## Brain endothelial cell proteome after adult endothelial Foxf2 deletion in mice

Foxf2 is a forkhead transcription factor expressed in brain endothelial cells and pericytes, and its human gene is a risk locus for stroke and cerebral small vessel disease. Foxf2 was deleted only in endothelial cells by injecting tamoxifen at 3 months of age into mice carrying floxed Foxf2 and a tamoxifen-activated Cre driven by the endothelial Cdh5 promoter. Controls carried floxed Foxf2 without Cre. Brain endothelial cells were enriched from whole brains with CD31 magnetic beads 3 months after induction.

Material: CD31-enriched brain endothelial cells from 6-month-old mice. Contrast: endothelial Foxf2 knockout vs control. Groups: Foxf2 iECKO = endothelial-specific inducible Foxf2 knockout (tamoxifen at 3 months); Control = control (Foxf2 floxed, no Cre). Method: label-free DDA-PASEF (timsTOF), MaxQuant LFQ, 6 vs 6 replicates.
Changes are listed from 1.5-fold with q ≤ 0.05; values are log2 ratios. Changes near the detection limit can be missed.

Of 4248 proteins compared, 1 was higher and none lower in “Foxf2 iECKO” than in “Control”.

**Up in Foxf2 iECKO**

| gene name | log2 ratio |
| --- | --- |
| Cryab | +3.1 |

Alpha-crystallin B (Cryab), which rises about ninefold, is a small heat shock chaperone whose levels rise under cellular stress. This fits reports of blood–brain barrier leakage and oxidative stress in these mice. Cryab is also abundant in glia, however, so some contribution from non-endothelial cells in the CD31-enriched preparation cannot be excluded.